Dlgap3 (Disks large-associated protein 3) in Rattus norvegicus

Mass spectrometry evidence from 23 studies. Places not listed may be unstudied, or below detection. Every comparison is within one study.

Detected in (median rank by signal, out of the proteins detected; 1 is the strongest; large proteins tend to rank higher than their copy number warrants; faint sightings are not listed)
  nucleus accumbens; #840 of 5900 (2 studies, 700 to 970)
  medial prefrontal cortex; #980 of 4500 (1 study)
  hippocampus; #1300 of 4400 (9 studies, middle half 1100 to 1400)
  lateral septum; #1300 of 3800 (1 study)
  neocortex; #1400 of 3300 (1 study)
  frontal cortex; #2000 of 5800 (2 studies, 980 to 3100)
  medial amygdala; #1900 of 4500 (1 study)
  visual cortex; #1300 of 1900 (1 study)
  brain; #1900 of 3300 (5 studies, 1100 to 2200)
  lung; #1800 of 2700 (1 study)
  cerebellum molecular layer; #2500 of 5100 (1 study)
  cerebral cortex; #2600 of 3900 (1 study)
  cerebellar white matter; #3300 of 4900 (1 study)
  INS-1E cells; #6900 of 10000 (1 study)

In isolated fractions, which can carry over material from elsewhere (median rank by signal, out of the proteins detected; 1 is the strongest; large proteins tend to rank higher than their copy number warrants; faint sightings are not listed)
  frontal cortex, synaptosomes; #820 of 6700 (1 study)

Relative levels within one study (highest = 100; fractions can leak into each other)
  brain 100, testis 57, lung 38, liver 28, down to kidney 20
  fractions of INS-1E cells: nucleus 100, cytoplasm 17, whole 16, membranes 12

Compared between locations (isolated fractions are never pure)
  Rattus norvegicus INS-1E cells; nucleus vs total lysate: 6x higher (n=3)
  Rattus norvegicus; liver vs brain: 3.7x lower (n=8, technical repeats)